Macaca mulatta BBOX1, Gamma-butyrobetaine dioxygenase

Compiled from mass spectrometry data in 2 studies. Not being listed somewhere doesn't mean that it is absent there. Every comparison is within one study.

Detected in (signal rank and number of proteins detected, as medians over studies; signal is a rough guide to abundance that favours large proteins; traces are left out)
• seminal plasma — rank 320 of 1600 (1 study)
• liver — rank 790 of 4900 (1 study)
• kidney — rank 980 of 5900 (1 study)
• hypothalamus — rank 1700 of 6100 (1 study)
• thyroid gland — rank 1900 of 5000 (1 study)
• skin of back — rank 2600 of 5300 (1 study)
• hippocampus — rank 3100 of 5800 (1 study)
• supramarginal gyrus — rank 3700 of 6200 (1 study)
• frontal pole — rank 3800 of 6000 (1 study)